Title: PDC6 – Pyruvate decarboxylase isozyme 3, Saccharomyces cerevisiae

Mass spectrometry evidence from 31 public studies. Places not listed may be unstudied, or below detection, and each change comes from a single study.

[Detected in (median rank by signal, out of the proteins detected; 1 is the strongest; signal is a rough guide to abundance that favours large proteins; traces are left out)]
  cultured cells	rank 820 of 3200 (28 studies, middle half 540 to 1200)
  yeast bread (Triticum aestivum with Saccharomyces cerevisiae)	rank 720 of 1400 (1 study)

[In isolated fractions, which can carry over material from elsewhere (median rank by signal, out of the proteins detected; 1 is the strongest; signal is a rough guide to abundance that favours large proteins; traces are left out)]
  cultured cells, mitochondria	rank 790 of 4100 (1 study)

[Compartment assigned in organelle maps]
  cytosol	yeast cells

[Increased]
  46 °C for 30 min vs 25 °C [soluble fraction of Saccharomyces cerevisiae cultures]: 2.2-fold (n=3)
  nitrogen limitation (C/N 30) vs carbon limitation [Saccharomyces cerevisiae chemostat cultures at dilution rate 0.2 per hour]: 2.4-fold (n=2)
  nitrogen limitation (C/N 50) vs carbon limitation [Saccharomyces cerevisiae chemostat cultures at dilution rate 0.2 per hour]: 4.3-fold (n=2)
  nitrogen limitation (C/N 115) vs carbon limitation [Saccharomyces cerevisiae chemostat cultures at dilution rate 0.2 per hour]: 5-fold (n=2)

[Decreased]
  spe1 deletion vs wild type, both under 6 h nitrogen starvation [Saccharomyces cerevisiae BY4741 yeast cells]: 2.4-fold (n=4)
  pho81 deletion vs wild type, both under phosphate starvation [Saccharomyces cerevisiae W303-derived yeast cells]: 58-fold (n=3)
  atg13 pho81 double deletion vs wild type, both under phosphate starvation [Saccharomyces cerevisiae W303-derived yeast cells]: 68-fold (n=3)
  atg13 deletion vs wild type, both under nitrogen starvation [Saccharomyces cerevisiae W303-derived yeast cells]: 29-fold (n=3)
  atg13 pho81 double deletion vs wild type, both under nitrogen starvation [Saccharomyces cerevisiae W303-derived yeast cells]: quantified only in WT N-starved (n=3)
  oleate vs glucose as carbon source [whole cells of Saccharomyces cerevisiae strain BY4741]: 13-fold (n=4)

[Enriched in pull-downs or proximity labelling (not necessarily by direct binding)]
  GFP-Atg11 pull-down vs GFP alone [anti-GFP pull-downs from phosphate-starved Saccharomyces cerevisiae cells]: 4.8-fold (n=4)